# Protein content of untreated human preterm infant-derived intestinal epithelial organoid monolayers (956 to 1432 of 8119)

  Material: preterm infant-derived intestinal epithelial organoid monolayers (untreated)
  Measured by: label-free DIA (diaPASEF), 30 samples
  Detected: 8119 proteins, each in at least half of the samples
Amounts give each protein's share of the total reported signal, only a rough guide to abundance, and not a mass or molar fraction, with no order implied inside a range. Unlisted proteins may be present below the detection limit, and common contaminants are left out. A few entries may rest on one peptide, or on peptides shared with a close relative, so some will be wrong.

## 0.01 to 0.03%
gene_name	description
AARS2	Alanine--tRNA ligase, mitochondrial
ABCB1	ATP-dependent translocase ABCB1
ABCC3	ATP-binding cassette sub-family C member 3
ABI1	Abl interactor 1
ACACA	Acetyl-CoA carboxylase 1
ACAD9	Complex I assembly factor ACAD9, mitochondrial
ACADM	Medium-chain specific acyl-CoA dehydrogenase, mitochondrial
ACADSB	Short/branched chain specific acyl-CoA dehydrogenase, mitochondrial
ACAT1	Acetyl-CoA acetyltransferase, mitochondrial
ACBD5	Acyl-CoA-binding domain-containing protein 5
ACE2	Angiotensin-converting enzyme 2
ACOT13	Acyl-coenzyme A thioesterase 13
ACOT9	Acyl-coenzyme A thioesterase 9, mitochondrial
ACSF2	Medium-chain acyl-CoA ligase ACSF2, mitochondrial
ACTN2	Alpha-actinin-2
ACTR1A	Alpha-centractin
ADAM10	Disintegrin and metalloproteinase domain-containing protein 10
ADD3	Gamma-adducin
ADSS2	Adenylosuccinate synthetase isozyme 2
AFG3L2	Mitochondrial inner membrane m-AAA protease component AFG3L2
AGMAT	Guanidino acid hydrolase, mitochondrial
AGPS	Alkyldihydroxyacetonephosphate synthase, peroxisomal
AIMP1	Aminoacyl tRNA synthase complex-interacting multifunctional protein 1
AIMP2	Aminoacyl tRNA synthase complex-interacting multifunctional protein 2
AKR1B1	Aldo-keto reductase family 1 member B1
AKR1E2	1,5-anhydro-D-fructose reductase
ALDH6A1	Methylmalonate-semialdehyde/malonate-semialdehyde dehydrogenase [acylating], mitochondrial
ALDH9A1	4-trimethylaminobutyraldehyde dehydrogenase
ALS2	Alsin
AP1M2	AP-1 complex subunit mu-2
AP1S1	AP-1 complex subunit sigma-1A
AP2A2	AP-2 complex subunit alpha-2
APEH	Acylamino-acid-releasing enzyme
APEX1	DNA repair nuclease/redox regulator APEX1
APPL2	DCC-interacting protein 13-beta
APRT	Adenine phosphoribosyltransferase
ARHGAP1	Rho GTPase-activating protein 1
ARHGAP18	Rho GTPase-activating protein 18
ARL8A	ADP-ribosylation factor-like protein 8A
ARL8B	ADP-ribosylation factor-like protein 8B
ARPC5	Actin-related protein 2/3 complex subunit 5
ASAH1	Acid ceramidase
ASL	Argininosuccinate lyase
ATIC	Bifunctional purine biosynthesis protein ATIC
ATL3	Atlastin-3
ATP2B1	Plasma membrane calcium-transporting ATPase 1
ATP6V0C	V-type proton ATPase 16 kDa proteolipid subunit c
ATP6V0D1	V-type proton ATPase subunit d 1
ATP6V1B2	V-type proton ATPase subunit B, brain isoform
ATP8A1	Phospholipid-transporting ATPase IA
B4GALT1	Beta-1,4-galactosyltransferase 1
BAX	Apoptosis regulator BAX
BCAT2	Branched-chain-amino-acid aminotransferase, mitochondrial
BLVRB	Flavin reductase (NADPH)
BPHL	Serine hydrolase BPHL
BRI3BP	BRI3-binding protein
BTNL8	Butyrophilin-like protein 8
C11orf54	Ester hydrolase C11orf54
CA2	Carbonic anhydrase 2
CAB39	Calcium-binding protein 39
CAD	Multifunctional protein CAD
CALML4	Calmodulin-like protein 4
CAND1	Cullin-associated NEDD8-dissociated protein 1
CAPG	Macrophage-capping protein
CAPN5	Calpain-5
CAPRIN1	Caprin-1
CARHSP1	Calcium-regulated heat-stable protein 1
CCDC47	PAT complex subunit CCDC47
CD151	CD151 antigen
CD46	Membrane cofactor protein
CD47	Leukocyte surface antigen CD47
CD59	CD59 glycoprotein
CD68	Macrosialin
CDC37	Hsp90 co-chaperone Cdc37
CDK5RAP3	CDK5 regulatory subunit-associated protein 3
CDS1	Phosphatidate cytidylyltransferase 1
CEMIP2	Cell surface hyaluronidase CEMIP2
CGN	Cingulin
CHCHD3	MICOS complex subunit MIC19
CIRBP	Cold-inducible RNA-binding protein
CLMN	Calmin
CLTA	Clathrin light chain A
CLTB	Clathrin light chain B
COL17A1	Collagen alpha-1(XVII) chain
COLGALT1	Procollagen galactosyltransferase 1
COPE	Coatomer subunit epsilon
COPZ1	Coatomer subunit zeta-1
COX5A	Cytochrome c oxidase subunit 5A, mitochondrial
CPD	Carboxypeptidase D
CPOX	Oxygen-dependent coproporphyrinogen-III oxidase, mitochondrial
CPSF7	Cleavage and polyadenylation specificity factor subunit 7
CPT2	Carnitine O-palmitoyltransferase 2, mitochondrial
CPVL	Probable serine carboxypeptidase CPVL
CRYL1	Lambda-crystallin homolog
CRYZ	Quinone oxidoreductase
CSNK2A1	Casein kinase II subunit alpha
CTNNA2	Catenin alpha-2
CTSS	Cathepsin S
CYB5B	Cytochrome b5 type B
CYBRD1	Plasma membrane ascorbate-dependent reductase CYBRD1
CYFIP1	Cytoplasmic FMR1-interacting protein 1
CYFIP2	Cytoplasmic FMR1-interacting protein 2
DAD1	Dolichyl-diphosphooligosaccharide--protein glycosyltransferase subunit DAD1
DBI	Acyl-CoA-binding protein
DBNL	Drebrin-like protein
DCTN2	Dynactin subunit 2
DDAH2	Putative hydrolase DDAH2
DDX5	Probable ATP-dependent RNA helicase DDX5
DEK	Protein DEK
DGAT1	Diacylglycerol O-acyltransferase 1
DGKA	Diacylglycerol kinase alpha
DHRS1	Dehydrogenase/reductase SDR family member 1
DHRS11	Dehydrogenase/reductase SDR family member 11
DHX15	ATP-dependent RNA helicase DHX15
DMBT1	Scavenger receptor cysteine-rich domain-containing protein DMBT1
DNAJB1	DnaJ homolog subfamily B member 1
DNAJB11	DnaJ homolog subfamily B member 11
DNAJC3	DnaJ homolog subfamily C member 3
DOP1B	Protein DOP1B
DPM1	Dolichol-phosphate mannosyltransferase subunit 1
DPP3	Dipeptidyl peptidase 3
DSC2	Desmocollin-2
DST	Dystonin
EHBP1L1	EH domain-binding protein 1-like protein 1
EHD1	EH domain-containing protein 1
EHD4	EH domain-containing protein 4
EI24	Etoposide-induced protein 2.4 homolog
EIF2S1	Eukaryotic translation initiation factor 2 subunit 1
EIF2S2	Eukaryotic translation initiation factor 2 subunit 2
EIF3B	Eukaryotic translation initiation factor 3 subunit B
EIF3C	Eukaryotic translation initiation factor 3 subunit C
EIF3D	Eukaryotic translation initiation factor 3 subunit D
EIF3F	Eukaryotic translation initiation factor 3 subunit F
EIF3L	Eukaryotic translation initiation factor 3 subunit L
EIF4A2	Eukaryotic initiation factor 4A-II
EIF4E	Eukaryotic translation initiation factor 4E
EIF4E2	Eukaryotic translation initiation factor 4E type 2
EIF4G1	Eukaryotic translation initiation factor 4 gamma 1
EIF4G2	Eukaryotic translation initiation factor 4 gamma 2
EIF4H	Eukaryotic translation initiation factor 4H
EIF5B	Eukaryotic translation initiation factor 5B
ENO2	Gamma-enolase
ENO3	Beta-enolase
EPB41L1	Band 4.1-like protein 1
EPHX1	Epoxide hydrolase 1
EPRS1	Bifunctional glutamate/proline--tRNA ligase
EPS8	Epidermal growth factor receptor kinase substrate 8
EPS8L2	Epidermal growth factor receptor kinase substrate 8-like protein 2
ERLIN1	Erlin-1
ESD	S-formylglutathione hydrolase
ESPN	Espin
ESYT1	Extended synaptotagmin-1
ETF1	Eukaryotic peptide chain release factor subunit 1
ETFDH	Electron transfer flavoprotein-ubiquinone oxidoreductase, mitochondrial
FABP2	Fatty acid-binding protein, intestinal
FABP5	Fatty acid-binding protein 5
FAM3B	Protein FAM3B
FAM3C	Protein FAM3C
FBP1	Fructose-1,6-bisphosphatase 1
FCSK	L-fucose kinase
FDXR	NADPH:adrenodoxin oxidoreductase, mitochondrial
FKBP2	Peptidyl-prolyl cis-trans isomerase FKBP2
FKBP3	Peptidyl-prolyl cis-trans isomerase FKBP3
FLII	Protein flightless-1 homolog
FUBP1	Far upstream element-binding protein 1
FUT3	3-galactosyl-N-acetylglucosaminide 4-alpha-L-fucosyltransferase FUT3
G6PD	Glucose-6-phosphate 1-dehydrogenase
GAL3ST1	Galactosylceramide sulfotransferase
GALC	Galactocerebrosidase
GALM	Galactose mutarotase
GALNT1	Polypeptide N-acetylgalactosaminyltransferase 1
GALNT7	N-acetylgalactosaminyltransferase 7
GATD3	Glutamine amidotransferase-like class 1 domain-containing protein 3, mitochondrial
GDA	Guanine deaminase
GHITM	Growth hormone-inducible transmembrane protein
GLG1	Golgi apparatus protein 1
GLOD4	Glyoxalase domain-containing protein 4
GLS	Glutaminase kidney isoform, mitochondrial
GNA13	Guanine nucleotide-binding protein subunit alpha-13
GOLGB1	Golgin subfamily B member 1
GORASP2	Golgi reassembly-stacking protein 2
GOT1	Aspartate aminotransferase, cytoplasmic
GPD1L	Glycerol-3-phosphate dehydrogenase 1-like protein
GPX1	Glutathione peroxidase 1
GRPEL1	GrpE protein homolog 1, mitochondrial
GTPBP1	GTP-binding protein 1
GUSB	Beta-glucuronidase
H2AC21	Histone H2A type 2-B
HACD3	Very-long-chain (3R)-3-hydroxyacyl-CoA dehydratase 3
HDAC1	Histone deacetylase 1
HDGF	Hepatoma-derived growth factor
HDHD5	Haloacid dehalogenase-like hydrolase domain-containing 5
HDLBP	Vigilin
HHLA2	HERV-H LTR-associating protein 2
HNRNPA0	Heterogeneous nuclear ribonucleoprotein A0
HNRNPDL	Heterogeneous nuclear ribonucleoprotein D-like
HNRNPUL1	Heterogeneous nuclear ribonucleoprotein U-like protein 1
HPCAL1	Hippocalcin-like protein 1
HPRT1	Hypoxanthine-guanine phosphoribosyltransferase
HSD17B10	3-hydroxyacyl-CoA dehydrogenase type-2
HSP90AB4P	Putative heat shock protein HSP 90-beta 4
HSPA4	Heat shock 70 kDa protein 4
HSPG2	Basement membrane-specific heparan sulfate proteoglycan core protein
HTATIP2	Protein HTATIP2
IARS1	Isoleucine--tRNA ligase, cytoplasmic
IARS2	Isoleucine--tRNA ligase, mitochondrial
IDE	Insulin-degrading enzyme
IDH3B	Isocitrate dehydrogenase [NAD] subunit beta, mitochondrial
IGF2BP3	Insulin-like growth factor 2 mRNA-binding protein 3
IGF2R	Cation-independent mannose-6-phosphate receptor
INF2	Inverted formin-2
ITGA3	Integrin alpha-3
ITGAV	Integrin alpha-V
ITPR3	Inositol 1,4,5-trisphosphate-gated calcium channel ITPR3
KGD4	Alpha-ketoglutarate dehydrogenase component 4
KHSRP	Far upstream element-binding protein 2
KIF13B	Kinesin-like protein KIF13B
KIF5B	Kinesin-1 heavy chain
KLC4	Kinesin light chain 4
KRTCAP2	Dolichyl-diphosphooligosaccharide--protein glycosyltransferase subunit KCP2
LAMA3	Laminin subunit alpha-3
LAMB1	Laminin subunit beta-1
LAP3	Cytosol aminopeptidase
LETM1	Mitochondrial proton/calcium exchanger protein
LGMN	Legumain
LIN7A	Protein lin-7 homolog A
LIN7C	Protein lin-7 homolog C
LIPA	Lysosomal acid lipase/cholesteryl ester hydrolase
LONP1	Lon protease homolog, mitochondrial
LRP1	Prolow-density lipoprotein receptor-related protein 1
LRRC40	Leucine-rich repeat-containing protein 40
LRRFIP1	Leucine-rich repeat flightless-interacting protein 1
LSR	Lipolysis-stimulated lipoprotein receptor
LY75	Lymphocyte antigen 75
LYPLA1	Acyl-protein thioesterase 1
LYZ	Lysozyme C
MAGOHB/MAGOH	Protein mago nashi homolog 2
MAGT1	Dolichyl-diphosphooligosaccharide--protein glycosyltransferase subunit MAGT1
MAN2A1	Alpha-mannosidase 2
MAOB	Amine oxidase [flavin-containing] B
MAP4	Microtubule-associated protein 4
MAPK3	Mitogen-activated protein kinase 3
MARS1	Methionine--tRNA ligase, cytoplasmic
ME2	NAD-dependent malic enzyme, mitochondrial
MESD	LRP chaperone MESD
MET	Hepatocyte growth factor receptor
MGAM2	Probable maltase-glucoamylase 2
MMAB	Corrinoid adenosyltransferase MMAB
MMUT	Methylmalonyl-CoA mutase, mitochondrial
MPC2	Mitochondrial pyruvate carrier 2
MRE11	Double-strand break repair protein MRE11
MRPS34	Small ribosomal subunit protein mS34
MT-ATP6	ATP synthase F(0) complex subunit a
MTARC2	Mitochondrial amidoxime reducing component 2
MTDH	Protein LYRIC
MTHFD1	C-1-tetrahydrofolate synthase, cytoplasmic
MYO18A	Unconventional myosin-XVIIIa
MYOF	Myoferlin
NAMPT	Nicotinamide phosphoribosyltransferase
NAPA	Alpha-soluble NSF attachment protein
NCEH1	Neutral cholesterol ester hydrolase 1
NCKAP1	Nck-associated protein 1
NCLN	BOS complex subunit NCLN
NCSTN	Nicastrin
NDUFA10	NADH dehydrogenase [ubiquinone] 1 alpha subcomplex subunit 10, mitochondrial
NDUFA2	NADH dehydrogenase [ubiquinone] 1 alpha subcomplex subunit 2
NDUFA8	NADH dehydrogenase [ubiquinone] 1 alpha subcomplex subunit 8
NDUFB4	NADH dehydrogenase [ubiquinone] 1 beta subcomplex subunit 4
NDUFB9	NADH dehydrogenase [ubiquinone] 1 beta subcomplex subunit 9
NDUFS5	NADH dehydrogenase [ubiquinone] iron-sulfur protein 5
NID1	Nidogen-1
NIT1	Deaminated glutathione amidase
NNT	NAD(P) transhydrogenase, mitochondrial
NOMO1	BOS complex subunit NOMO1
NOP56	Nucleolar protein 56
NPTN	Neuroplastin
NSF	Vesicle-fusing ATPase
NT5E	5'-nucleotidase
NUBP2	Cytosolic Fe-S cluster assembly factor NUBP2
NUCB1	Nucleobindin-1
NUTF2	Nuclear transport factor 2
OCIAD1	OCIA domain-containing protein 1
OPA3	Optic atrophy 3 protein
OTUB1	Ubiquitin thioesterase OTUB1
OXSR1	Serine/threonine-protein kinase OSR1
PACSIN2	Protein kinase C and casein kinase substrate in neurons protein 2
PAFAH1B1	Platelet-activating factor acetylhydrolase IB subunit beta
PAG1	Phosphoprotein associated with glycosphingolipid-enriched microdomains 1
PARP4	Protein mono-ADP-ribosyltransferase PARP4
PC	Pyruvate carboxylase, mitochondrial
PCBD1	Pterin-4-alpha-carbinolamine dehydratase
PCYT2	Ethanolamine-phosphate cytidylyltransferase
PDCD10	Programmed cell death protein 10
PDCD4	Programmed cell death protein 4
PDCD6	Programmed cell death protein 6
PDLIM2	PDZ and LIM domain protein 2
PDXDC1	Pyridoxal-dependent decarboxylase domain-containing protein 1
PDXK	Pyridoxal kinase
PGM1	Phosphoglucomutase-1
PIGT	GPI-anchor transamidase component PIGT
PLCH1	1-phosphatidylinositol 4,5-bisphosphate phosphodiesterase eta-1
PLD3	5'-3' exonuclease PLD3
PLGRKT	Plasminogen receptor (KT)
PLOD1	Procollagen-lysine,2-oxoglutarate 5-dioxygenase 1
PLPP1	Phospholipid phosphatase 1
PLXNB2	Plexin-B2
POLDIP2	Polymerase delta-interacting protein 2
PPIL1	Peptidyl-prolyl cis-trans isomerase-like 1
PPP1CA	Serine/threonine-protein phosphatase PP1-alpha catalytic subunit
PPP1R3G	Protein phosphatase 1 regulatory subunit 3G
PRKAA1	5'-AMP-activated protein kinase catalytic subunit alpha-1
PRPF19	Pre-mRNA-processing factor 19
PRPF8	Pre-mRNA-processing-splicing factor 8
PRRC1	Protein PRRC1
PRSS8	Prostasin
PSMA2	Proteasome subunit alpha type-2
PSMB3	Proteasome subunit beta type-3
PSMB4	Proteasome subunit beta type-4
PSMB6	Proteasome subunit beta type-6
PSMB7	Proteasome subunit beta type-7
PSMC1	26S proteasome regulatory subunit 4
PSMC2	26S proteasome regulatory subunit 7
PSMC4	26S proteasome regulatory subunit 6B
PSMC5	26S proteasome regulatory subunit 8
PSMC6	26S proteasome regulatory subunit 10B
PSMD11	26S proteasome non-ATPase regulatory subunit 11
PSMD13	26S proteasome non-ATPase regulatory subunit 13
PSMD14	26S proteasome non-ATPase regulatory subunit 14
PSMD3	26S proteasome non-ATPase regulatory subunit 3
PSMD4	26S proteasome non-ATPase regulatory subunit 4
PSMD6	26S proteasome non-ATPase regulatory subunit 6
PSMD7	26S proteasome non-ATPase regulatory subunit 7
PSMD8	26S proteasome non-ATPase regulatory subunit 8
PSME2	Proteasome activator complex subunit 2
PTGR1	Prostaglandin reductase 1
PTPRF	Receptor-type tyrosine-protein phosphatase F
PYGL	Glycogen phosphorylase, liver form
PYM1	Partner of Y14 and mago
QARS1	Glutamine--tRNA ligase
RAB21	Ras-related protein Rab-21
RAB27B	Ras-related protein Rab-27B
RAB3B	Ras-related protein Rab-3B
RAB3D	Ras-related protein Rab-3D
RAB5A	Ras-related protein Rab-5A
RAB5B	Ras-related protein Rab-5B
RABL6	Rab-like protein 6
RAD23B	UV excision repair protein RAD23 homolog B
RANBP1	Ran-specific GTPase-activating protein
RAP1GDS1	Rap1 GTPase-GDP dissociation stimulator 1
RBM14	RNA-binding protein 14
RBM3	RNA-binding protein 3
RDH10	Retinol dehydrogenase 10
REEP5	Receptor expression-enhancing protein 5
RHOF	Rho-related GTP-binding protein RhoF
RHOG	Rho-related GTP-binding protein RhoG
RNH1	Ribonuclease inhibitor
RPL28	Large ribosomal subunit protein eL28
RPL31	Large ribosomal subunit protein eL31
RPS23	Small ribosomal subunit protein uS12
RPS6KA1	Ribosomal protein S6 kinase alpha-1
RTCB	RNA-splicing ligase RtcB homolog
RUVBL1	RuvB-like 1
S100A16	Protein S100-A16
S100A4	Protein S100-A4
SAMM50	Sorting and assembly machinery component 50 homolog
SAP18	Histone deacetylase complex subunit SAP18
SARS1	Serine--tRNA ligase, cytoplasmic
SCIN	Scinderin
SDC1	Syndecan-1
SDF2L1	Stromal cell-derived factor 2-like protein 1
SDHC	Succinate dehydrogenase cytochrome b560 subunit, mitochondrial
SEC24C	Protein transport protein Sec24C
SEC31A	Protein transport protein Sec31A
SELENOF	Selenoprotein F
SEPTIN7	Septin-7
SERBP1	SERPINE1 mRNA-binding protein 1
SERPINB9	Serpin B9
SF3B1	Splicing factor 3B subunit 1
SF3B2	Splicing factor 3B subunit 2
SF3B3	Splicing factor 3B subunit 3
SFXN3	Sideroflexin-3
SH3BGRL2	SH3 domain-binding glutamic acid-rich-like protein 2
SH3GL1	Endophilin-A2
SHPRH	E3 ubiquitin-protein ligase SHPRH
SKIC3	Superkiller complex protein 3
SLC15A1	Solute carrier family 15 member 1
SLC16A1	Monocarboxylate transporter 1
SLC25A23	Mitochondrial adenyl nucleotide antiporter SLC25A23
SLC27A2	Long-chain fatty acid transport protein 2
SLC27A3	Long-chain fatty acid transport protein 3
SLC35B2	Adenosine 3'-phospho 5'-phosphosulfate transporter 1
SLC44A1	Choline transporter-like protein 1
SLC44A4	Choline transporter-like protein 4
SLC4A4	Electrogenic sodium bicarbonate cotransporter 1
SMARCC2	SWI/SNF complex subunit SMARCC2
SMDT1	Essential MCU regulator, mitochondrial
SNRPD2	Small nuclear ribonucleoprotein Sm D2
SNU13	NHP2-like protein 1
SORD	Sorbitol dehydrogenase
SORL1	Sortilin-related receptor
SPATS2L	SPATS2-like protein
SPCS2	Signal peptidase complex subunit 2
SPCS3	Signal peptidase complex subunit 3
SPTLC1	Serine palmitoyltransferase 1
SRC	Proto-oncogene tyrosine-protein kinase Src
SRRM2	Serine/arginine repetitive matrix protein 2
SRSF9	Serine/arginine-rich splicing factor 9
SSB	Lupus La protein
ST14	Suppressor of tumorigenicity 14 protein
STK24	Serine/threonine-protein kinase 24
STK39	STE20/SPS1-related proline-alanine-rich protein kinase
STPG1	O(6)-methylguanine-induced apoptosis 2
STRN	Striatin
STX12	Syntaxin-12
STXBP1	Syntaxin-binding protein 1
STXBP3	Syntaxin-binding protein 3
SUB1	Activated RNA polymerase II transcriptional coactivator p15
SUMF2	Inactive C-alpha-formylglycine-generating enzyme 2
SUN2	SUN domain-containing protein 2
SYNGR2	Synaptogyrin-2
SYNJ2BP	Synaptojanin-2-binding protein
SYPL1	Synaptophysin-like protein 1
TANGO2	Transport and Golgi organization protein 2 homolog
TARDBP	TAR DNA-binding protein 43
TFAM	Transcription factor A, mitochondrial
TFIP11	Tuftelin-interacting protein 11
THEM6	Protein THEM6
TIMM44	Mitochondrial import inner membrane translocase subunit TIM44
TINAGL1	Tubulointerstitial nephritis antigen-like
TMEM109	Voltage-gated monoatomic cation channel TMEM109
TMEM120A	Transmembrane protein 120A
TMEM205	Transmembrane protein 205
TMEM30A	Cell cycle control protein 50A
TMEM33	Transmembrane protein 33
TMEM43	Transmembrane protein 43
TMEM87B	Transmembrane protein 87B
TMT1B	Thiol S-methyltransferase TMT1B
TNIK	TRAF2 and NCK-interacting protein kinase
TOMM40	Mitochondrial import receptor subunit TOM40 homolog
TOP1	DNA topoisomerase 1
TOP3B	DNA topoisomerase 3-beta-1
TP53I11	Tumor protein p53-inducible protein 11
TPD52L2	Tumor protein D54
TPM1	Tropomyosin alpha-1 chain
TPMT	Thiopurine S-methyltransferase
TPT1	Translationally-controlled tumor protein
TRA2B	Transformer-2 protein homolog beta
TRAPPC11	Trafficking protein particle complex subunit 11
TRIM25	E3 ubiquitin/ISG15 ligase TRIM25
TRIM28	Transcription intermediary factor 1-beta
TSPO	Translocator protein
TTLL12	Tubulin--tyrosine ligase-like protein 12
TXNL1	Thioredoxin-like protein 1
TXNRD1	Thioredoxin reductase 1, cytoplasmic
UBE2I	SUMO-conjugating enzyme UBC9
UBE2L3	Ubiquitin-conjugating enzyme E2 L3
UBE3A	Ubiquitin-protein ligase E3A
UBR2	E3 ubiquitin-protein ligase UBR2
UFL1	E3 UFM1-protein ligase 1
UGDH	UDP-glucose 6-dehydrogenase
UGT2A3	UDP-glucuronosyltransferase 2A3
UNC45A	Protein unc-45 homolog A
UQCRH	Cytochrome b-c1 complex subunit 6, mitochondrial
USO1	General vesicular transport factor p115
USP7	Ubiquitin carboxyl-terminal hydrolase 7
VAMP3	Vesicle-associated membrane protein 3
VASP	Vasodilator-stimulated phosphoprotein
VMP1	Vacuole membrane protein 1
VPS26A	Vacuolar protein sorting-associated protein 26A
VPS28	Vacuolar protein sorting-associated protein 28 homolog
VPS29	Vacuolar protein sorting-associated protein 29
VPS4A	Vacuolar protein sorting-associated protein 4A
VPS4B	Vacuolar protein sorting-associated protein 4B
VTA1	Vacuolar protein sorting-associated protein VTA1 homolog
XPNPEP1	Xaa-Pro aminopeptidase 1
XPO1	Exportin-1
ZMPSTE24	CAAX prenyl protease 1 homolog